Alpha-2-macroglobulin-like isoform X1 (LOC106612540), Salmo salar

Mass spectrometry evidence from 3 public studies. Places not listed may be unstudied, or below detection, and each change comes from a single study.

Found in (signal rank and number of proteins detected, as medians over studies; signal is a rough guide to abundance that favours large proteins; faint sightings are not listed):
- blood plasma | rank 25 of 370 (1 study)
- blood serum | rank 52 of 440 (1 study)
- telencephalon | rank 1300 of 9700 (1 study)
- pituitary gland | rank 1400 of 9400 (1 study)
- medulla oblongata | rank 1500 of 9100 (1 study)
- optic tectum | rank 1800 of 9400 (1 study)
- cerebellum | rank 1900 of 9300 (1 study)